Ancestral western diet and the brain mitochondrial proteome of male Drosophila melanogaster

Earlier generations of fruit flies were fed a western-style diet rich in calories, sugar and fat. Their male descendants were then compared with males from a control-diet lineage. Mitochondria were isolated from the brains of both groups to look for inherited, diet-linked changes in brain energy metabolism, which the study relates to increased feeding behaviour.

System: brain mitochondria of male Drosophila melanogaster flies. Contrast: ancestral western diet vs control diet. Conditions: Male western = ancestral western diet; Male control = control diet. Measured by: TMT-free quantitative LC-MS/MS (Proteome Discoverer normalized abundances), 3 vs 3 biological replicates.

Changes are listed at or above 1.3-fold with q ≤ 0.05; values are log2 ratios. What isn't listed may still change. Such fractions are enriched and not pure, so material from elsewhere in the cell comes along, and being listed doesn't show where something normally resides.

Of 2034 proteins tested, none was higher and 1 lower in “Male western” than in “Male control”.

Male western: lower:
gene	accession	protein_name	log2_ratio	q
sqd	Q08473	RNA-binding protein squid	-1.0	0.02

Only squid, an hnRNP-type RNA-binding protein that works in mRNA localization and splicing, passes the threshold. It is not a mitochondrial protein, and its presence reflects the crude nature of the mitochondrial preparation.